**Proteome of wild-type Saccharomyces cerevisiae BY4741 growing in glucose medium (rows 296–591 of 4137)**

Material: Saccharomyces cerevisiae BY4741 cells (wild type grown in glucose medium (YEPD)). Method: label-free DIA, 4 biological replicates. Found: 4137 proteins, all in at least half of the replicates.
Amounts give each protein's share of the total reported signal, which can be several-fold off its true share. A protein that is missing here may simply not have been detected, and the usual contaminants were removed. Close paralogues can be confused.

ARC15 (Actin-related protein 2/3 complex subunit 5): 0.038%; AAT2 (Aspartate aminotransferase, cytoplasmic): 0.037%; YOP1 (Protein YOP1): 0.037%; CPR3 (Peptidyl-prolyl cis-trans isomerase C, mitochondrial): 0.037%; CAM1 (Elongation factor 1-gamma 1): 0.036%; CHA1 (Catabolic L-serine/threonine dehydratase): 0.036%; ILV6 (Acetolactate synthase small subunit, mitochondrial): 0.036%; GRX1 (Glutaredoxin-1): 0.036%; RHO1 (GTP-binding protein RHO1): 0.036%; CRP1 (Cruciform DNA-recognizing protein 1): 0.036%; ALA1 (Alanine--tRNA ligase, mitochondrial): 0.036%; NOP58 (Nucleolar protein 58): 0.035%; WTM1 (Transcriptional modulator WTM1): 0.035%; SST2 (Protein SST2): 0.035%; FRS1 (Phenylalanine--tRNA ligase beta subunit): 0.035%; HSP104 (Heat shock protein 104): 0.035%; UBA1 (Ubiquitin-activating enzyme E1 1): 0.035%; TIF4631 (Eukaryotic initiation factor 4F subunit p150): 0.034%; NIP7 (60S ribosome subunit biogenesis protein NIP7): 0.034%.
ASN1 (Asparagine synthetase [glutamine-hydrolyzing] 1): 0.034%; SUI3 (Eukaryotic translation initiation factor 2 subunit beta): 0.034%; RIB4 (6,7-dimethyl-8-ribityllumazine synthase): 0.034%; TIF5 (Eukaryotic translation initiation factor 5): 0.034%; ILS1 (Isoleucine--tRNA ligase, cytoplasmic): 0.033%; CBF5 (H/ACA ribonucleoprotein complex subunit CBF5): 0.033%; UGP1 (UTP--glucose-1-phosphate uridylyltransferase): 0.033%; PDR5 (Pleiotropic ABC efflux transporter of multiple drugs): 0.033%; CPR5 (Peptidyl-prolyl cis-trans isomerase D): 0.033%; GET3 (ATPase GET3): 0.033%; TRP5 (Tryptophan synthase): 0.032%; KAP123 (Importin subunit beta-4): 0.032%; RKI1 (Ribose-5-phosphate isomerase): 0.032%; YPL225W (Protein PBDC1 homolog): 0.032%; BAT2 (Branched-chain-amino-acid aminotransferase, cytosolic): 0.032%; ADE12 (Adenylosuccinate synthetase): 0.032%; LYS21 (Homocitrate synthase, mitochondrial): 0.032%; ATP17 (ATP synthase subunit f, mitochondrial): 0.032%; IDP1 (Isocitrate dehydrogenase [NADP], mitochondrial): 0.032%.
LAT1 (Dihydrolipoyllysine-residue acetyltransferase component of pyruvate dehydrogenase complex, mitochondrial): 0.031%; LYS20/LYS21 (Homocitrate synthase, cytosolic isozyme): 0.031%; NAP1 (Nucleosome assembly protein): 0.031%; CPR6 (Peptidyl-prolyl cis-trans isomerase CPR6): 0.031%; RLP24 (Ribosome biogenesis protein RLP24): 0.031%; CDC33 (Eukaryotic translation initiation factor 4E): 0.031%; IDH1 (Isocitrate dehydrogenase [NAD] subunit 1, mitochondrial): 0.031%; PUB1 (Nuclear and cytoplasmic polyadenylated RNA-binding protein PUB1): 0.031%; YDL124W (NADPH-dependent alpha-keto amide reductase): 0.031%; RNA1 (Ran GTPase-activating protein 1): 0.03%; VAS1 (Valine--tRNA ligase, mitochondrial): 0.03%; RNR4 (Ribonucleoside-diphosphate reductase small chain 2): 0.03%; RNR2 (Ribonucleoside-diphosphate reductase small chain 1): 0.03%; LEU1 (3-isopropylmalate dehydratase): 0.03%; WRS1 (Tryptophan--tRNA ligase, cytoplasmic): 0.03%; YHR020W (Putative proline--tRNA ligase YHR020W): 0.029%; SUP45 (Eukaryotic peptide chain release factor subunit 1): 0.029%; RIB3 (3,4-dihydroxy-2-butanone 4-phosphate synthase): 0.029%; PRE10 (Probable proteasome subunit alpha type-7): 0.029%.
SFM1 (Protein arginine N-methyltransferase SFM1): 0.029%; YMR226C (NADP-dependent 3-hydroxy acid dehydrogenase): 0.029%; TMA7 (Translation machinery-associated protein 7): 0.029%; RAD23 (UV excision repair protein RAD23): 0.029%; SAC6 (Fimbrin): 0.028%; MET6 (5-methyltetrahydropteroyltriglutamate--homocysteine methyltransferase): 0.028%; ILV3 (Dihydroxy-acid dehydratase, mitochondrial): 0.028%; RPC10 (DNA-directed RNA polymerases I, II, and III subunit RPABC4): 0.028%; ADH3 (Alcohol dehydrogenase 3, mitochondrial): 0.028%; SPE3 (Spermidine synthase SPE3): 0.028%; DLD3 (D-2-hydroxyglutarate--pyruvate transhydrogenase DLD3): 0.028%; CCT8 (T-complex protein 1 subunit theta): 0.028%; BAT1 (Branched-chain-amino-acid aminotransferase, mitochondrial): 0.028%; DPM1 (Dolichol-phosphate mannosyltransferase): 0.028%; PRE6 (Proteasome subunit alpha type-4): 0.027%; SKP1 (Suppressor of kinetochore protein 1): 0.027%; DBP5 (ATP-dependent RNA helicase DBP5): 0.027%; QCR2 (Cytochrome b-c1 complex subunit 2, mitochondrial): 0.027%; VPS1 (Vacuolar protein sorting-associated protein 1): 0.027%.
ASN2 (Asparagine synthetase [glutamine-hydrolyzing] 2): 0.027%; ACS2 (Acetyl-coenzyme A synthetase 2): 0.027%; THS1 (Threonine--tRNA ligase, cytoplasmic): 0.027%; VMA5 (V-type proton ATPase subunit C): 0.027%; FUN12 (Eukaryotic translation initiation factor 5B): 0.027%; EGD1 (Nascent polypeptide-associated complex subunit beta-1): 0.027%; FRA1 (Putative Xaa-Pro aminopeptidase FRA1): 0.027%; TUF1 (Elongation factor Tu, mitochondrial): 0.027%; PYP1 (Polyol phosphate phosphatase PYP1): 0.027%; PAA1 (Polyamine N-acetyltransferase 1): 0.026%; NUG1 (Nuclear GTP-binding protein NUG1): 0.026%; KES1 (Oxysterol-binding protein homolog 4): 0.026%; RPA34 (DNA-directed RNA polymerase I subunit RPA34): 0.026%; KGD2 (Dihydrolipoyllysine-residue succinyltransferase component of 2-oxoglutarate dehydrogenase complex, mitochondrial): 0.026%; YGP1 (Protein YGP1): 0.026%; TY1B-LR3/TY1A-OL (Transposon Ty1-LR3 Gag-Pol polyprotein): 0.026%; HNT1 (Adenosine 5'-monophosphoramidase HNT1): 0.026%; RPS0B (Small ribosomal subunit protein uS2B): 0.026%; COX4 (Cytochrome c oxidase subunit 4, mitochondrial): 0.026%.
LYS12 (Homoisocitrate dehydrogenase, mitochondrial): 0.026%; ADE17 (Bifunctional purine biosynthesis protein ADE17): 0.025%; ACO1 (Aconitate hydratase, mitochondrial): 0.025%; VPS30 (Vacuolar protein sorting-associated protein 30): 0.025%; CAF20 (Cap-associated protein CAF20): 0.025%; TFB5 (General transcription and DNA repair factor IIH subunit TFB5): 0.025%; URA2 (Multifunctional protein URA2): 0.025%; GCV3 (Glycine cleavage system H protein, mitochondrial): 0.025%; PRO2 (Gamma-glutamyl phosphate reductase): 0.025%; PMT2 (Dolichyl-phosphate-mannose--protein mannosyltransferase 2): 0.025%; SRO9 (RNA-binding protein SRO9): 0.025%; MDH1 (Malate dehydrogenase, mitochondrial): 0.025%; RPN11 (Ubiquitin carboxyl-terminal hydrolase RPN11): 0.025%; VMA7 (V-type proton ATPase subunit F): 0.024%; CCT2 (T-complex protein 1 subunit beta): 0.024%; SER1 (Phosphoserine aminotransferase): 0.024%; GRX2 (Glutaredoxin-2): 0.024%; ADE1 (Phosphoribosylaminoimidazole-succinocarboxamide synthase): 0.024%; CIT1 (Citrate synthase, mitochondrial): 0.024%.
PFY1 (Profilin): 0.024%; YAR1 (Ankyrin repeat-containing protein YAR1): 0.024%; MRT4 (Ribosome assembly factor MRT4): 0.024%; NHP6A (Non-histone chromosomal protein 6A): 0.024%; YLR179C (Uncharacterized protein YLR179C): 0.024%; DDR48 (Stress protein DDR48): 0.024%; LSC1 (Succinate--CoA ligase [ADP-forming] subunit alpha, mitochondrial): 0.024%; BUR6 (Negative cofactor 2 complex subunit alpha): 0.024%; RPS26B (Small ribosomal subunit protein eS26B): 0.023%; TCB3 (Tricalbin-3): 0.023%; DED81 (Asparagine--tRNA ligase, cytoplasmic): 0.023%; GLN4 (Glutamine--tRNA ligase): 0.023%; CLC1 (Clathrin light chain): 0.023%; SUI2 (Eukaryotic translation initiation factor 2 subunit alpha): 0.023%; SHM1 (Serine hydroxymethyltransferase, mitochondrial): 0.023%; TIM8 (Mitochondrial import inner membrane translocase subunit TIM8): 0.023%; RLP7 (Ribosome biogenesis protein RLP7): 0.023%; HIS4 (Histidine biosynthesis trifunctional protein): 0.023%; CCT3 (T-complex protein 1 subunit gamma): 0.023%.
RPL40A/RPL40B (Ubiquitin-ribosomal protein eL40A fusion protein): 0.023%; PHO11/PHO12 (Acid phosphatase PHO11): 0.023%; ILV2 (Acetolactate synthase catalytic subunit, mitochondrial): 0.023%; SEC31 (Protein transport protein SEC31): 0.023%; HXT3 (Low-affinity glucose transporter HXT3): 0.023%; RPT1 (26S proteasome regulatory subunit 7 homolog): 0.023%; RPL9B (Large ribosomal subunit protein uL6B): 0.023%; HCH1 (Hsp90 co-chaperone HCH1): 0.023%; SYO1 (Synchronized import protein 1): 0.022%; TUB1 (Tubulin alpha-1 chain): 0.022%; SHP1 (UBX domain-containing protein 1): 0.022%; SCD6 (Protein SCD6): 0.022%; ARB1 (ABC transporter ATP-binding protein ARB1): 0.022%; GCN1 (eIF-2-alpha kinase activator GCN1): 0.022%; ADE6 (Phosphoribosylformylglycinamidine synthase): 0.022%; ADE3 (C-1-tetrahydrofolate synthase, cytoplasmic): 0.022%; ABF2 (ARS-binding factor 2, mitochondrial): 0.022%; BCY1 (cAMP-dependent protein kinase regulatory subunit): 0.022%; CBC2 (Nuclear cap-binding protein subunit 2): 0.021%.
PRE9 (Proteasome subunit alpha type-3): 0.021%; RPL21B (Large ribosomal subunit protein eL21B): 0.021%; GPD1 (Glycerol-3-phosphate dehydrogenase [NAD(+)] 1): 0.021%; TOM22 (Mitochondrial import receptor subunit TOM22): 0.021%; PRS1 (Ribose-phosphate pyrophosphokinase 1): 0.021%; PRE7 (Proteasome subunit beta type-6): 0.021%; PDX3 (Pyridoxamine 5'-phosphate oxidase): 0.021%; HRP1 (Nuclear polyadenylated RNA-binding protein 4): 0.021%; TMA46 (Translation machinery-associated protein 46): 0.021%; FRS2 (Phenylalanine--tRNA ligase alpha subunit): 0.021%; SHB17 (Sedoheptulose 1,7-bisphosphatase): 0.021%; BMH2 (Protein BMH2): 0.021%; ADE13 (Adenylosuccinate lyase): 0.021%; RPT5 (26S proteasome regulatory subunit 6A): 0.021%; HRI1 (Protein HRI1): 0.021%; FAS1 (Fatty acid synthase subunit beta): 0.021%; CDC37 (Hsp90 co-chaperone Cdc37): 0.021%; ADE16 (Bifunctional purine biosynthesis protein ADE16): 0.02%; UBC13 (Ubiquitin-conjugating enzyme E2 13): 0.02%.
URA4 (Dihydroorotase): 0.02%; PDA1 (Pyruvate dehydrogenase E1 component subunit alpha, mitochondrial): 0.02%; DAK1 (Dihydroxyacetone kinase 1): 0.02%; IDI1 (Isopentenyl-diphosphate delta-isomerase): 0.02%; TIM13 (Mitochondrial import inner membrane translocase subunit TIM13): 0.02%; MAE1 (NAD-dependent malic enzyme, mitochondrial): 0.02%; RBL2 (Tubulin-specific chaperone A): 0.02%; SRP54 (Signal recognition particle subunit SRP54): 0.02%; ADE57 (Bifunctional purine biosynthetic protein ADE5,7): 0.02%; ASP1 (L-asparaginase 1): 0.02%; TRP2 (Anthranilate synthase component 1): 0.02%; ACC1 (Acetyl-CoA carboxylase): 0.02%; GSY2 (Glycogen [starch] synthase isoform 2): 0.019%; RPG1 (Eukaryotic translation initiation factor 3 subunit A): 0.019%; ARC18 (Actin-related protein 2/3 complex subunit 3): 0.019%; PRT1 (Eukaryotic translation initiation factor 3 subunit B): 0.019%; DBP3 (ATP-dependent RNA helicase DBP3): 0.019%; COP1 (Coatomer subunit alpha): 0.019%; VTC3 (Vacuolar transporter chaperone 3 complex subunit 3): 0.019%.
GLK1 (Glucokinase-1): 0.019%; RPF2 (Ribosome biogenesis protein RPF2): 0.019%; SRP14 (Signal recognition particle subunit SRP14): 0.019%; SUP35 (Eukaryotic peptide chain release factor GTP-binding subunit): 0.019%; SML1 (Ribonucleotide reductase inhibitor protein SML1): 0.019%; NOP15 (Ribosome biogenesis protein 15): 0.019%; CCS1 (Superoxide dismutase 1 copper chaperone): 0.019%; GAR1 (H/ACA ribonucleoprotein complex subunit GAR1): 0.019%; RVS161 (Reduced viability upon starvation protein 161): 0.019%; FRD1 (Fumarate reductase 1): 0.019%; YPR1 (Aldehyde reductase YPR1): 0.018%; RPC19 (DNA-directed RNA polymerases I and III subunit RPAC2): 0.018%; CCT5 (T-complex protein 1 subunit epsilon): 0.018%; VTC4 (Vacuolar transporter chaperone complex subunit 4): 0.018%; LPD1 (Dihydrolipoyl dehydrogenase, mitochondrial): 0.018%; CAP2 (F-actin-capping protein subunit beta): 0.018%; NHP6B (Non-histone chromosomal protein 6B): 0.018%; LEU4 (2-isopropylmalate synthase): 0.018%; GRX5 (Monothiol glutaredoxin-5, mitochondrial): 0.018%.
CCT4 (T-complex protein 1 subunit delta): 0.018%; PDB1 (Pyruvate dehydrogenase E1 component subunit beta, mitochondrial): 0.018%; VMA13 (V-type proton ATPase subunit H): 0.018%; HPT1 (Hypoxanthine-guanine phosphoribosyltransferase): 0.018%; HEK2 (Heterogeneous nuclear rnp K-like protein 2): 0.018%; LHP1 (La protein homolog): 0.018%; TMA22 (Translation machinery-associated protein 22): 0.018%; SEC72 (Translocation protein SEC72): 0.018%; RVS167 (Reduced viability upon starvation protein 167): 0.018%; SGM1 (Protein SGM1): 0.018%; ATP5 (ATP synthase subunit 5, mitochondrial): 0.017%; MRP8 (Uncharacterized protein MRP8): 0.017%; RVB2 (RuvB-like protein 2): 0.017%; TOM70 (Mitochondrial import receptor subunit TOM70): 0.017%; PHO3 (Constitutive acid phosphatase): 0.017%; PUP2 (Proteasome subunit alpha type-5): 0.017%; SEC26 (Coatomer subunit beta): 0.017%; APE1 (Vacuolar aminopeptidase 1): 0.017%; TIM11 (ATP synthase subunit e, mitochondrial): 0.017%.
LSB1 (LAS seventeen-binding protein 1): 0.017%; PRE8 (Proteasome subunit alpha type-2): 0.017%; RPT2 (26S proteasome regulatory subunit 4 homolog): 0.017%; ADE4 (Amidophosphoribosyltransferase): 0.017%; YRA2 (RNA annealing protein YRA2): 0.017%; COR1 (Cytochrome b-c1 complex subunit 1, mitochondrial): 0.017%; MES1 (Methionine--tRNA ligase, cytoplasmic): 0.017%; ATP3 (ATP synthase subunit gamma, mitochondrial): 0.017%; THR1 (Homoserine kinase): 0.017%; CNB1 (Calcineurin subunit B): 0.017%; PRS3 (Ribose-phosphate pyrophosphokinase 3): 0.017%; NCL1 (Multisite-specific tRNA:(cytosine-C(5))-methyltransferase): 0.017%; DHH1 (ATP-dependent RNA helicase DHH1): 0.017%; GLR1 (Glutathione reductase): 0.017%; CAJ1 (Protein CAJ1): 0.017%; PRE5 (Proteasome subunit alpha type-6): 0.017%; SCL1 (Proteasome subunit alpha type-1): 0.017%; NPA3 (GPN-loop GTPase 1): 0.016%; RPA12 (DNA-directed RNA polymerase I subunit RPA12): 0.016%.
MIX17 (Mitochondrial intermembrane space cysteine motif-containing protein MIX17): 0.016%; PWP1 (Periodic tryptophan protein 1): 0.016%; PUP1 (Proteasome subunit beta type-2): 0.016%; LSM7 (LSM complex subunit LSM7): 0.016%; SAM4 (Homocysteine S-methyltransferase 2): 0.016%; MYO2 (Myosin-2): 0.016%; KEX1 (Pheromone-processing carboxypeptidase KEX1): 0.016%; NOG1 (Nucleolar GTP-binding protein 1): 0.016%; RVB1 (RuvB-like protein 1): 0.016%; YCP4 (Flavoprotein-like protein YCP4): 0.016%; WWM1 (WW domain-containing protein WWM1): 0.016%; MIC26 (MICOS subunit MIC26): 0.016%; PMT1 (Dolichyl-phosphate-mannose--protein mannosyltransferase 1): 0.016%; RPB8 (DNA-directed RNA polymerases I, II, and III subunit RPABC3): 0.016%; GLO3 (ADP-ribosylation factor GTPase-activating protein GLO3): 0.016%; GIM5 (Prefoldin subunit 5): 0.016%; PRX1 (Peroxiredoxin PRX1, mitochondrial): 0.016%; SPF1 (Endoplasmic reticulum transmembrane helix translocase): 0.016%; MDH3 (Malate dehydrogenase, peroxisomal): 0.016%.
FPR2 (Peptidyl-prolyl cis-trans isomerase FPR2): 0.016%; CUE5 (Ubiquitin-binding protein CUE5): 0.016%; NOP12 (Nucleolar protein 12): 0.016%; GAS5 (1,3-beta-glucanosyltransferase GAS5): 0.016%; CRN1 (Coronin-like protein): 0.015%; AHA1 (Hsp90 co-chaperone AHA1): 0.015%; TMA16 (Translation machinery-associated protein 16): 0.015%; UBC1 (Ubiquitin-conjugating enzyme E2 1): 0.015%; SRP1 (Importin subunit alpha): 0.015%; ARX1 (Probable metalloprotease ARX1): 0.015%; NPT1 (Nicotinate phosphoribosyltransferase): 0.015%; IST2 (Increased sodium tolerance protein 2): 0.015%; SRP21 (Signal recognition particle subunit SRP21): 0.015%; RPN10 (26S proteasome regulatory subunit RPN10): 0.015%; LSB3 (LAS seventeen-binding protein 3): 0.015%; TIM9 (Mitochondrial import inner membrane translocase subunit TIM9): 0.015%; RPN8 (26S proteasome regulatory subunit RPN8): 0.015%; PRB1 (Cerevisin): 0.015%; TCP1 (T-complex protein 1 subunit alpha): 0.015%.
PST2 (Protoplast secreted protein 2): 0.015%; PDR16 (Phosphatidylinositol transfer protein PDR16): 0.015%; CAR1 (Arginase): 0.015%; CLU1 (Clustered mitochondria protein 1): 0.015%; HTS1 (Histidine--tRNA ligase, mitochondrial): 0.015%; CPS1 (Carboxypeptidase S): 0.015%; RDL1 (Thiosulfate:glutathione sulfurtransferase): 0.015%; RTC3 (Restriction of telomere capping protein 3): 0.015%; NOP13 (Nucleolar protein 13): 0.015%; LSO2 (Protein LSO2): 0.014%; DEF1 (RNA polymerase II degradation factor 1): 0.014%.